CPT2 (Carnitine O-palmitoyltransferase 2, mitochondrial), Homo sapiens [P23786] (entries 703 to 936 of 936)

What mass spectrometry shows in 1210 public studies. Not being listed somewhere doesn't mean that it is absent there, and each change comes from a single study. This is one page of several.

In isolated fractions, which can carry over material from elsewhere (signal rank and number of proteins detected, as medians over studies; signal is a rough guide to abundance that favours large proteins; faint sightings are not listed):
- retinal pigment epithelium, mitochondria-enriched fraction: #110 of 4100 (1 study)
- K562 cells, mitochondria: #180 of 3100 (1 study)
- liver, low-speed pellet: #200 of 3600 (1 study)
- SH-SY5Y cells, mitochondria: #220 of 3000 (1 study)
- kidney tubulointerstitium, extracellular matrix-enriched fraction: #190 of 1500 (1 study)
- metastatic melanoma tissue, extracellular vesicles: #380 of 6000 (1 study)
- brain, sarkosyl-insoluble fraction: #280 of 2500 (1 study)
- liver, microsomes: #380 of 3800 (1 study)
- P493-6 cells, membranes: #320 of 2700 (1 study)
- kidney tubulointerstitium, cellular fraction: #280 of 2000 (1 study)
- SHEP21N cells, membranes: #360 of 3200 (1 study)
- spinal cord, synaptoneurosomes: #490 of 5500 (1 study)
- iPSC-derived cortical neurons, insoluble fraction: #380 of 3200 (1 study)
- HEK293T cells, mitochondria: #390 of 2800 (3 studies, 350 to 540)
- substantia nigra, synaptosomes: #260 of 1100 (1 study)
- retina, RIPA buffer extract: #550 of 4600 (1 study)
- HEK293 cells, mitochondria: #460 of 3100 (6 studies, 140 to 1300)
- glomerulus, cellular fraction: #390 of 2300 (1 study)
- U2OS cells, mitochondrial membranes: #510 of 3600 (1 study)
- LAPC-4 cells, extracellular vesicles: #650 of 5600 (1 study)
- PC-3 cells, membranes: #600 of 4600 (1 study)
- HAP1 cells, mitochondria: #480 of 2700 (1 study)
- MOLM-13 cells, mitochondria: #420 of 2100 (1 study)
- skeletal muscle, mitochondria-enriched fraction: #320 of 1100 (1 study)
- retina, lysis buffer extract: #640 of 4400 (1 study)
- HepG2 cells, mitochondria: #390 of 1700 (1 study)
- cerebral cortex, synaptoneurosomes: #740 of 5400 (1 study)
- U2OS cells, mitochondria: #500 of 2100 (1 study)
- induced pluripotent stem cells, mitochondria-enriched membranes: #630 of 3300 (1 study)
- kidney organoids, cellular fraction: #740 of 4100 (1 study)
- cerebral cortex, sarkosyl-insoluble fraction: #490 of 1800 (1 study)
- K562 cells, mitochondria soluble fraction: #560 of 2200 (1 study)
- glioblastoma cells, mitochondria-associated membranes: #1100 of 7500 (1 study)
- HEK293F cells, microsomes: #740 of 3500 (1 study)
- kidney organoids, extracellular matrix: #740 of 3500 (1 study)
- adipocytes, mitochondria: #580 of 2000 (1 study)
- liver, RIPA-soluble fraction: #620 of 2200 (1 study)
- HCT116 cells, nucleus: #950 of 4700 (1 study)
- K562 cells, mitochondria insoluble fraction: #720 of 2700 (1 study)
- U2OS cells, mitochondria-enriched membranes: #910 of 3900 (1 study)
- HEK293 cells, soluble fraction: #1000 of 4300 (1 study)
- NCCIT cells, membranes: #980 of 3400 (1 study)
- brain white matter, myelin: #1200 of 4600 (1 study)
- HEK293 cells, nucleoplasm: #1200 of 4000 (1 study)
- angular gyrus, sarkosyl-insoluble fraction: #1600 of 7500 (1 study)
- Huh7 cells, cytoplasm: #1500 of 5700 (1 study)
- engineered vascular tissue, soluble extract: #2100 of 8100 (1 study)

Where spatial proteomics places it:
- mitochondrion: U2OS cells, NCI-H1975 cells, NCI-H2009 cells, Flp-In 293 cells, MRC-5 cells, fibroblasts, HFFF2 cells, liver, HEK293 cells, SGBS adipocytes, THP-1 cells, iNeurons, iPSC-CMs, CFBE41o- cells, A549 cells

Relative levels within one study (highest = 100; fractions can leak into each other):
- HCC1419 cells 100, T47D cells 88, MCF7 cells 70, MDA-MB-157 cells 66, down to HCC38 cells 44
- hepatocytes 100, Kupffer cells 21, hepatic stellate cells 3, liver sinusoidal endothelial cells 1
- SET-2 cells 100, OCI-AML3 cells 71, MM1 cells 63, THP-1 cells 60, down to KG-1a cells 18
- SK-MEL-3 cells 100, A375 cells 87, G-361 cells 71, SH-4 cells 66, down to SK-MEL-1 cells 33
- COG-LL-356h cells 100, MN-60 cells 94, TMD5 cells 87, ALL-PO cells 86, down to MOLT-4 cells 36
- SU.86.86 cells 100, TT cells 71, COR-L24 cells 65, KYSE-270 cells 37
- NUGC cells 100, MKN cells 49
- fractions of trophectoderm stem cells: nanovesicles 100, whole 34, extracellular vesicles 8
- adipocytes 100, white adipose tissue 49, stromal vascular fraction 47
- HEK293T cells 100, HCT116 cells 57, RPE1 cells 45, U2OS cells 34
- HuH-6 cells 100, PLC/PRF/5 cells 84, HepG2 cells 81, SNU-182 cells 77, down to HLE cells 22
- MCF7 cells 100, NCI-H1975 cells 86, Jurkat cells 80, K562 cells 78, down to BLM cells 34
- AsPC-1 cells 100, HPAC cells 72, Panc 10.05 cells 69, PANC-1 cells 62, down to SW1990 cells 31
- LNCaP cells 100, GAMG cells 22, Jurkat cells 21, HepG2 cells 21, down to U2OS cells 3
- Huh-6 cells 100, PLC/PRF/5 cells 84, HepG2 cells 81, SNU-182 cells 77, down to HLE cells 22
- OVSAHO cells 100, KURAMOCHI cells 90, NIH:OVCAR-3 cells 72, CaOV3 cells 70, down to JHOC-5 cells 21
- fractions of neural stem cells: cytosol 100, whole 90, nucleus 23
- NOMO-1 cells 100, K562 cells 73, MOLM-16 cells 48
- MCF10A cells 100, BT-549 cells 27, MDA-MB-231 cells 14
- terminal ileum 100, proximal colon 60, distal colon 45
- fractions of HEK293T cells: whole 100, REEP5-positive ER membrane vesicles 73, microsomes 56
- fractions of HEK293T cells: whole 100, SEC61b-positive ER membrane vesicles 31, microsomes 22
- fractions of MDA-MB-231 cells: motile vesicles 100, blebbisomes 50, large extracellular vesicles 18, small extracellular vesicles 9

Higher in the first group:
- human 1BR3-hTERT immortalized fibroblasts | 6 Gy irradiation (48 h) vs untreated, in PBRM1 knockout cells | 1.6× (n=2)
- human 22Rv1 prostate cancer cells vs human RWPE-1 benign prostate epithelial cells | 22Rv1 prostate cancer cells vs benign RWPE-1 cells, both in MEM | 2.6× (n=3)
- human A549 cells | NS1 G184R vs NS1 G184 virus (F103/M106 background) | 1.6× (n=6)
- sorted CD14++CD16- classical blood monocytes of adults | ARDS vs healthy control | 2.8× (n=4)
- human bone marrow-derived mesenchymal stromal cells expanded in culture | adipogenic differentiation (14 days) vs undifferentiated | 3.1× (n=5)
- surgically resected breast tissue from patients with triple-negative breast cancer | triple-negative breast tumor vs matched adjacent non-tumor tissue | 1.8× (n=9)
- cultured human cells | STM METTL3 inhibitor vs DMSO | 1.6× (n=4)
- normal human dermal fibroblasts cultured in vitro | conversion into adipocyte-like cells vs non-converted fibroblasts | 2× (n=6)
- human neocortex-derived neuroepithelial stem cell cultures | 30 days of differentiation vs undifferentiated stem cells | 5.1× (n=3)
- human neocortex-derived neuroepithelial stem cell cultures | 60 days of differentiation vs undifferentiated stem cells | 7.9× (n=3)
- human neocortex-derived neuroepithelial stem cell cultures | 90 days of differentiation vs undifferentiated stem cells | 5.6× (n=3)
- human neocortex-derived neuroepithelial stem cell cultures | 120 days of differentiation vs undifferentiated stem cells | 6.8× (n=2)
- adipocytes differentiated in culture from stromal vascular fraction cells of human subcutaneous adipose tissue | rosiglitazone vs solvent control | 5.5× (n=7)
- human GSC456 glioblastoma stem cells | YRDC knockdown vs control knockdown, both in high threonine medium | 1.3× (n=4)
- human HEK293 cells | ATP5F1B knockout vs wild type | 1.9× (n=3)
- human induced pluripotent stem cells undergoing hepatogenic differentiation | day 12 of HC3X differentiation vs day 0 undifferentiated | 2.3× (n=4)
- human induced pluripotent stem cells undergoing hepatogenic differentiation | day 20 of HC3X differentiation vs day 0 undifferentiated | 4× (n=4)
- 3D spheroids of primary human hepatocytes | elafibranor (5x Cmax, 7 days) vs DMSO vehicle | 1.6× (n=5)
- human HL-60 acute myeloid leukemia cells | venetoclax-azacitidine resistant subline vs parental | 1.9× (n=4)
- human HMC3 microglial cells | narciclasine (24 h) vs DMSO | 1.6× (n=3)
- human HMC3 microglial cells | Torin2 (24 h) vs DMSO | 1.7× (n=3)
- human HT-1080 fibrosarcoma cells | miR-940 overexpression vs control pre-miR transfection | 2.2× (n=4)
- human imBMEP-A immortalized bone marrow erythroid progenitor cells | day 7 vs day 0 of differentiation | 3.8× (n=8)
- NP-40-insoluble fraction of human IMR90 lung fibroblasts | replicative senescent vs proliferative | 2.1× (n=4)
- NP-40-soluble fraction of human IMR90 lung fibroblasts | replicative senescent vs proliferative, both ATP-supplemented | 1.6× (n=4)
- induced hepatocytes differentiated from human iPSCs in culture vs human induced pluripotent stem cells | induced hepatocytes vs iPSCs, both control | 2.2× (n=5)
- human hiPSC-derived Ngn2-induced neurons vs human hiPSCs | Ngn2-induced neurons (18 days) vs hiPSCs | 2.3× (n=2)
- H9 human embryonic stem cells differentiating into induced neurons by NGN2 induction | day 2 vs day 0 of neuronal differentiation | 1.3× (n=2)
- H9 human embryonic stem cells differentiating into induced neurons by NGN2 induction | day 4 vs day 0 of neuronal differentiation | 1.7× (n=2)
- H9 human embryonic stem cells differentiating into induced neurons by NGN2 induction | day 6 vs day 0 of neuronal differentiation | 1.6× (n=2)
- H9 human embryonic stem cells differentiating into induced neurons by NGN2 induction | day 8 vs day 0 of neuronal differentiation | 1.6× (n=2); this study has 2 more such comparisons
- human iPSC-derived NGN2-induced glial-free excitatory neurons (igNeurons) differentiated from iPSCs | 9 days of differentiation vs undifferentiated iPSCs | 1.9× (n=3)
- human iPSC-derived NGN2-induced glial-free excitatory neurons (igNeurons) differentiated from iPSCs | day 40 neurons vs undifferentiated iPSCs | 2.5× (n=3)
- human iPSC-derived cells carrying doxycycline-inducible NGN2, cultured feeder-free | day 7 of neuronal induction vs undifferentiated iPSCs | 2.1× (n=3)
- human iPSC-derived cells carrying doxycycline-inducible NGN2, cultured feeder-free | day 14 of neuronal induction vs undifferentiated iPSCs | 2.2× (n=3)
- human induced pluripotent stem cells 201B7 vs human dermal fibroblasts HDF1388 in culture | iPSC 201B7 vs parental dermal fibroblasts | 2× (n=3)
- infrarenal abdominal aorta tissue from human adults | aneurysm tissue without thrombus vs control aorta | 3× (n=5)
- human iPSC-derived cardiomyocytes | day 60 vs day 5 of maturation, wild type | 5.5× (n=3)
- human iPSC-derived cardiomyocytes | day 60 vs day 5 of maturation, cTnC D65A mutant | 3.3× (n=3)
- human KOLF2.1J iPSCs differentiated into neurons in culture | day 7 of neuronal differentiation vs undifferentiated iPSCs | 1.9× (n=5)
- human KOLF2.1J iPSCs differentiated into neurons in culture | day 10 of neuronal differentiation vs undifferentiated iPSCs | 1.9× (n=5)
- human KOLF2.1J iPSCs differentiated into neurons in culture | day 14 of neuronal differentiation vs undifferentiated iPSCs | 2× (n=5)
- human KOLF2.1J iPSCs differentiated into neurons in culture | day 21 of neuronal differentiation vs undifferentiated iPSCs | 1.8× (n=5)
- human KOLF2.1J iPSCs differentiated into neurons in culture | day 28 of neuronal differentiation vs undifferentiated iPSCs | 1.6× (n=5)
- human NGN3-inducible iPSC-derived neurons (NGN3m line) differentiated in culture | day 5 vs day 3 of doxycycline-induced NGN3 differentiation | 1.7× (n=3)
- human Ff-I01 iPSCs differentiated into hepatocyte-like cells in 2D culture | day 13 of differentiation vs day 0 iPSCs | 1.4× (n=3)
- human Ff-I01 iPSCs differentiated into hepatocyte-like cells in 2D culture | day 17 of differentiation vs day 0 iPSCs | 2.5× (n=2)
- human Ff-I01 iPSCs differentiated into hepatocyte-like cells in 2D culture | day 21 of differentiation vs day 0 iPSCs | 1.9× (n=3)
- human jejunal enteroids derived from adult stem cells | apical-out suspension culture vs Matrigel culture, both in differentiation medium for 6 days | 2× (n=4)
- human K562 cells with SNORD127 gene inactivated | PMA vs untreated, in SNORD127-inactivated cells | 2× (n=3)
- human K562 cells with SNORD98 gene inactivated | PMA vs untreated, in SNORD98-inactivated cells | 1.5× (n=4)
- human K562 cells with SNORD91A gene inactivated | PMA vs untreated, in SNORD91A-inactivated cells | 1.8× (n=4)
- immortalized human KM155C25 skeletal muscle satellite cells | differentiation day 1 (24 h) vs proliferating myoblasts (day -1) | 1.3× (n=3)
- immortalized human KM155C25 skeletal muscle satellite cells | differentiation day 2 (48 h) vs proliferating myoblasts (day -1) | 1.4× (n=3)
- immortalized human KM155C25 skeletal muscle satellite cells | differentiation day 3 (72 h) vs proliferating myoblasts (day -1) | 1.4× (n=3)
- immortalized human KM155C25 skeletal muscle satellite cells | differentiation day 4 (96 h) vs proliferating myoblasts (day -1) | 1.6× (n=3)
- fresh-frozen tumour tissue from patients with liver or bile duct cancers | hepatocellular carcinoma vs intrahepatic cholangiocarcinoma on normal liver | 2.2× (n=6)
- human LNCaP prostate cancer cells vs human RWPE-1 benign prostate epithelial cells | LNCaP prostate cancer cells vs benign RWPE-1 cells, both in MEM | 3.9× (n=3)
- human LNCaP cells | compound T (48 h) vs DMSO | 1.5× (n=3)
- human LUHMES cells differentiated towards neurons in culture | day 15 of differentiation vs day 0, wild type | 2.7× (n=3)
- monocyte-derived myeloid cells from healthy human blood donors vs monocytes from healthy human blood donors | M2 macrophages vs monocytes | 1.6× (n=3)
- human MDA-MB-231 breast cancer cells | palbociclib (7 days) vs DMSO, in serum-containing medium | 2.2× (n=2)
- human MDA-MB-231 breast cancer cells | palbociclib (7 days) vs DMSO, serum-free medium for the last 24 h | 1.9× (n=3)
- human MDA-MB-231 triple-negative breast cancer cells | radioresistant vs parental (radiosensitive) | 3.6× (n=3)
- human MM.1S multiple myeloma cells | E14 (1 µM, 18 h) vs DMSO | 1.5× (n=4)
- primary human myotubes differentiated in culture from skeletal muscle myoblasts in serum-free medium | day 10 vs day 1 of differentiation, with IGF1 | 1.6× (n=4)
- pancreatic cells differentiated in vitro from human embryonic stem cell line HUES8 | day 59 duct-like organoids vs day 13 pancreatic progenitors | 2× (n=3)
- human PaTu-8902 pancreatic cancer cells | 500 nM brequinar (7 days) vs DMSO | 1.3× (n=3)
- human PaTu-8988T pancreatic cancer cells | 5 uM brequinar (24 h) vs DMSO | 1.5× (n=3)
- human RC-K8 lymphoma cell clones | ZNF217 knockout vs wild type | 1.6× (n=4)
- human RD embryonal rhabdomyosarcoma cells | STAU1 knockdown vs control | 1.7× (n=3)
- human ReNcell neural stem cells differentiated into neurons | day 3 vs day 0 of neuronal induction, 2D culture | 1.5× (n=2)
- human ReNcell neural stem cells differentiated into neurons | day 8 vs day 0 of neuronal induction, 2D culture | 2.1× (n=2)
- human ReNcell neural stem cells differentiated into neurons | day 18 vs day 0 of neuronal induction, 2D culture | 2.5× (n=2)
- human ReNcell neural stem cells differentiated into neurons | day 3 vs day 0 of neuronal induction, 3D culture | 1.6× (n=2); this study has 2 more such comparisons
- in vitro differentiated human SGBS adipocytes | rosiglitazone vs DMSO (8 days) | 1.6× (n=3)
- human SH-SY5Y neuroblastoma cells | retinoic acid (7 days) vs vehicle | 1.7× (n=3)
- human SH-SY5Y neuroblastoma cells | retinoic acid in 10% FBS for 6 days vs undifferentiated | 2.1× (n=3)
- human SH-SY5Y neuroblastoma cells | retinoic acid then retinoic acid plus TPA in 10% FBS for 6 days vs undifferentiated | 1.9× (n=3)
- human SH-SY5Y neuroblastoma cells | retinoic acid in 3% FBS for 6 days vs undifferentiated | 1.8× (n=3)
- human SH-SY5Y neuroblastoma cells | retinoic acid then retinoic acid plus TPA in 3% FBS for 6 days vs undifferentiated | 1.9× (n=3)
- human SH-SY5Y neuroblastoma cells | differentiation for 10 days vs undifferentiated, wild type | 2.1× (n=3)
- full-thickness skin biopsies from leg wounds of healthy older adults | 2 days after wounding vs 1 day after wounding | 1.5× (n=14)
- laser-microdissected grey matter of temporal cortex from human post-mortem brain | semantic dementia vs non-demented controls | 1.8× (n=22)
- PMA-differentiated human THP-1 macrophages | MVA infection (12 h) vs mock-infected (12 h) | 1.3× (n=2)
- PMA-differentiated human THP-1 macrophages | MVA infection with cytosine arabinoside (12 h) vs mock-infected (12 h) | 1.3× (n=2)
- PMA-differentiated human THP-1 macrophages vs human THP-1 cells | PMA-differentiated M0 macrophages vs undifferentiated THP-1 monocytes | 2.3× (n=3)
- human naive pluripotent stem cells differentiated in 2D culture toward trophectoderm | 2% DMSO vs N2B27 medium without DMSO | 1.9×

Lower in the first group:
- human A1847 ovarian cancer cells | dBET6-resistant vs parental | 3.1× (n=4)
- human A1847 ovarian cancer cells | thalidomide-degrader-resistant vs parental | 1.7× (n=4)
- ascending colon biopsies from pediatric patients | Crohn's disease affected area vs control | 2.5× (n=32)
- ascending colon biopsies from pediatric patients | ulcerative colitis affected area vs control | 2.8× (n=30)
- ascending colon biopsies from pediatric patients | Crohn's disease affected area vs non-affected area | 2.4× (n=32)
- primary B cells isolated from human peripheral blood and cultured | EBV infection (2 days) vs uninfected | 1.5× (n=3)
- primary B cells isolated from human peripheral blood and cultured | EBV infection (4 days) vs uninfected | 1.3× (n=3)
- human BT-549 breast cancer cells vs human MCF-10A breast epithelial cells | BT-549 triple-negative breast cancer cells vs non-tumorigenic MCF-10A cells | 3.6× (n=9)
- human C3A hepatocellular carcinoma cells | 3D culture vs 2D culture | 1.8× (n=3)
- colorectal carcinoma tissue vs colorectal adenoma tissue | colorectal cancer vs adenoma | 2× (n=30)
- cultured human cells | Toxoplasma gondii infection vs uninfected | 1.6× (n=6)
- esophageal biopsies from humans | Barrett's esophagus vs normal esophagus | 4× (n=5)
- frontal cortex tissue homogenates from human donors | cerebral amyloid angiopathy vs non-demented controls (Braak 0-3) | 1.9× (n=5)
- immature hepatocytes (day 16 of differentiation) derived from human embryonic stem cells | HNF4A DNA-binding domain deletion vs wild type, at day 16 | 1.7× (n=4)
- human HT-29 colorectal adenocarcinoma cells | 25 µM mitragynine (24 h) vs DMSO vehicle | 1.6× (n=5)
- human HT-29 colorectal adenocarcinoma cells | 50 µM mitragynine (24 h) vs DMSO vehicle | 1.6× (n=5)
- NP-40-soluble proteins of human K562 cells | heat shock (0 h recovery) vs mock shock | 1.3× (n=3)
- adjacent non-tumour kidney tissue from patients with chromophobe renal cell carcinoma | chromophobe renal cell carcinoma tumour vs adjacent healthy kidney tissue | 2.5× (n=10)
- kidney organoids differentiated from human induced pluripotent stem cells | day 34 vs day 22 of differentiation | 1.9× (n=3)
- liver tissue from patients with hepatocellular carcinoma | hepatocellular carcinoma tumor vs adjacent non-tumor tissue | 2.3× (n=124)
- liver tissue of hepatocellular carcinoma patients | hepatocellular carcinoma tumor vs matched adjacent non-tumor tissue | 2.3× (n=8)
- formalin-fixed paraffin-embedded liver tissue from patients with hepatocellular carcinoma | lymphocyte-rich hepatocellular carcinoma vs adjacent normal tissue | 2.1× (n=13)
- immune cell-depleted cell pellets (tumor, hepatocyte and stromal cells) from liver tissue of patients with hepatocellular carcinoma | hepatocellular carcinoma tumor vs adjacent non-tumorous liver | 1.6× (n=29)
- surgically resected lung tissue from lung adenocarcinoma patients | lung adenocarcinoma vs matched adjacent normal lung | 2.1× (n=22)
- human MDA-MB-231 triple-negative breast cancer cells | TR-57 (150 nM, 48 h) vs DMSO vehicle | 3.4× (n=11)
- human MDA-MB-231 breast cancer cells vs human MCF-10A breast epithelial cells | MDA-MB-231 triple-negative breast cancer cells vs non-tumorigenic MCF-10A cells | 7.2× (n=9)
- formalin-fixed paraffin-embedded pancreas tissue from people | acinar cell carcinoma vs normal | 1.9× (n=9)
- formalin-fixed paraffin-embedded pancreas tissue from people | pancreatoblastoma vs normal | 4× (n=9)
- formalin-fixed paraffin-embedded pancreas tissue from people | pancreatic ductal adenocarcinoma vs normal | 3.2× (n=9)
- laser-microdissected cells from formalin-fixed prostate tissue of a patient with signet ring cell carcinoma | signet ring carcinoma cells vs non-cancerous epithelial cells | 2.2× (n=3)
- human induced pluripotent stem cell-derived retinal pigment epithelium monolayers | 48 h after enzymatic dissociation vs undissociated monolayer | 1.5× (n=3)
- sonicate fluid from arthroplasty components removed at revision surgery from people | periprosthetic joint infection vs non-infectious arthroplasty failure | 3× (n=24)
- tissue-engineered human veins | reconditioning with whole blood vs decellularized | 1.3× (n=15)

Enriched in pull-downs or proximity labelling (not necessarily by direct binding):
- anti-FLAG pull-downs from human 293FT cells | FLAG-SPSB1 pull-down vs empty vector pull-down | quantified only in SPSB1 bait (n=4)
- streptavidin pull-downs of mitochondrial fractions from human cultured cells expressing TurboID (BF) fusions | ATP5A pull-down vs mitochondrial-targeted control, empty vector, DMSO | 3.7× (n=3)
- neutravidin pull-downs of clicked probe-labeled proteins from human epithelial cancer cells | x-alk-IAA probe with UV vs DMSO vehicle | quantified only in x-alk-IAA UV (n=4)
- antibody-guided proximity-labeling pull-downs from human HEK293T cells | anti-SSBP1 antibody vs control IgG | 5.1× (n=3)
- Strep-Tactin pull-downs from human HEK293T cell lysate | ubiquitin pull-down vs empty beads | 4.4× (n=3)
- streptavidin pull-downs of biotinylated proteins from human HEK293T cells transiently expressing APEX2 fusion proteins | GPER1-APEX2 with estradiol vs APEX2-NES control | 3.7× (n=3)
- anti-His pull-downs from human HEK293T Flp-In T-REx cells after DSP cross-linking and digitonin lysis | AFG3L2-His pull-down vs cells without His-tagged bait | 5.8× (n=4)
- anti-His pull-downs from human HEK293T Flp-In T-REx cells after DSP cross-linking and digitonin lysis | AFG3L2 E408Q-His pull-down vs cells without His-tagged bait | 4.3× (n=4)
- streptavidin pull-downs of cell-surface proximity-labelled human MEL562 melanoma cells | TLR7 probe vs IgG control | 13× (n=3)
- XO44 probe pull-downs from human MV4-11 cells | 1 µM XO44 probe vs no probe (DMSO only) | 13× (n=2)
- biotin-azide Neutravidin pull-downs of photo-crosslinked probe-labelled proteins from human SJSA-1 cells | OP-1 probe (10 µM) vs null probe (20 µM) | quantified only in OP-1 probe (n=4)
- biotin-azide Neutravidin pull-downs of photo-crosslinked probe-labelled proteins from human SJSA-1 cells | PP-2 probe (5 µM) vs null probe (20 µM) | quantified only in PP-2 probe (n=4)
- biotin-neutravidin enrichments of photo-crosslinked, clicked proteins from human SJSA-1 osteosarcoma cells | probe PP-2 vs parent compound without probe | quantified only in probe (n=4)

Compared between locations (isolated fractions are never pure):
- Homo sapiens | embryonal carcinoma cells vs foreskin fibroblasts | 2.3× higher (n=3)
- Homo sapiens | primary adipocytes vs stromal vascular fraction | 2.1× higher (n=7)
- Homo sapiens ascites | EV-rich SEC fraction vs bulk protein SEC fraction | 15× higher (n=12)
- Homo sapiens | blood outgrowth endothelial cells vs umbilical vein endothelial cells, both untreated | 1.5× higher (n=3)
- extracellular vesicles isolated by density gradient from postmortem brain tissue of individuals with Alzheimer's disease | density fraction 7 (mitochondria-enriched EVs) vs fraction 4 (endo-lysosomal-enriched EVs) | 3.5× higher (n=8)
- extracellular vesicles isolated by density gradient from postmortem brain tissue of individuals with Alzheimer's disease | density fraction 8 vs fraction 1 | 5.6× higher (n=5)
- Homo sapiens CD4+ T cells | membrane/organelle fraction vs cytosol, resting cells | 6.3× higher (n=3)
- Homo sapiens | embryonic stem cells vs foreskin fibroblasts | 2.3× higher (n=3)
- laser-capture microdissected formalin-fixed lung tissue from humans | epithelium overlying fibroblastic foci vs IPF alveoli | 3.1× higher (n=11)
- Homo sapiens HEK293F cells | nuclear fraction vs cytoplasmic fraction | 4.5× lower (n=4)
- human HEK293T cells expressing cleavable epitope-tagged REEP5 | microsomes vs cell lysate | 1.8× lower (n=3)
- human HEK293T cells expressing cleavable epitope-tagged SEC61b | microsomes vs cell lysate | 4.3× lower (n=3)
- Homo sapiens | hepatic stellate cells vs hepatocytes | 23× lower (n=3)
- Homo sapiens | HepG2 cells vs PH5CH hepatocytes | 1.9× higher (n=3)
- Homo sapiens | HLE cells vs PH5CH hepatocytes | 1.9× lower (n=3)
- Homo sapiens | HUVECs vs iPSCs | 2.8× lower (n=3)
- Homo sapiens | liver sinusoidal endothelial cells vs hepatocytes | 90× lower (n=3)
- Homo sapiens | MCF-7 vs HEK293 cells | 2× higher (n=3)
- extracellular vesicles from human MDA-MB-231 breast cancer cells | MoVes vs small EVs | 11× higher (n=3)
- human neural stem cells | nucleus vs whole cell input | 4× lower (n=4)
- human neural stem cells | nucleus vs cytosol | 4.4× lower (n=4)
- Homo sapiens | stroma vs tumor epithelium | 4.1× lower (n=15)
- Homo sapiens | PC3 vs 22RV1 cells, both vehicle controls in full medium | 2.1× lower (n=2)
- Homo sapiens | SCC-25 cells vs HSC-6 cells | 3.2× lower (n=3)
- Homo sapiens skeletal muscle fibers | fast-twitch vs slow-twitch fibers, before training | 1.6× lower (n=5)
- Homo sapiens trophectoderm stem cells | extruded nanovesicles vs whole cell lysate | 2.4× higher (n=5)
- Homo sapiens trophectoderm stem cells | extracellular vesicles vs whole cell lysate | 4.1× lower (n=6)

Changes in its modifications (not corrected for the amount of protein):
- K189 acetylation (P23786): human JJN3 multiple myeloma cells | KANSL2 knockout vs wild type | 1.4× lower (n=4)
- K433 acetylation (P23786): human HAP1 cells | HDAC3 knockout with catalytically inactive HDAC3 vs wild type | 1.6× lower (n=3)